Title: Bos taurus Structural maintenance of chromosomes protein (SMC2)

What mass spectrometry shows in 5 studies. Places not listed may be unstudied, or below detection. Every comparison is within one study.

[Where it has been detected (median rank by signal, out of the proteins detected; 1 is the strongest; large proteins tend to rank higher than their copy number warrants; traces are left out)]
MDBK cells; no. 250 of 3100 (1 study)
MDBK cells (Bos taurus with Caprine alphaherpesvirus 1); no. 290 of 3100 (1 study)
4-6 cell embryo; no. 650 of 1600 (1 study)
blastocyst; no. 760 of 2200 (2 studies, 310 to 1200)
8-12 cell embryo; no. 960 of 1600 (1 study)
myoblasts; no. 1700 of 4800 (1 study)

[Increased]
pools of 4 in vivo-developed embryos from Holstein donor cows | blastocyst vs 8-12 cell stage | 8.1x (n=4)

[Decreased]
primary bovine myoblast lines derived from skeletal muscle and expanded in culture | conventional differentiation medium vs undifferentiated myoblasts in myoblast medium | 3.3x (n=2)